MAPRE1 – Microtubule-associated protein RP/EB famil member 1-like protein, Equus caballus [ENSECAP00000008217]

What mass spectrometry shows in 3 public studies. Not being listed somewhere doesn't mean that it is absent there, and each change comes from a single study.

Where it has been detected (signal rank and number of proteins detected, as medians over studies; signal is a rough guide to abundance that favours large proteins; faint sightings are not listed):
- synovial fluid; #300 of 670 (1 study)
- left ventricle; #970 of 4500 (1 study)
- right ventricle; #1000 of 4600 (1 study)
- right atrium; #1000 of 4800 (1 study)
- left atrium; #1000 of 4500 (1 study)
- dental pulp; #460 of 880 (1 study)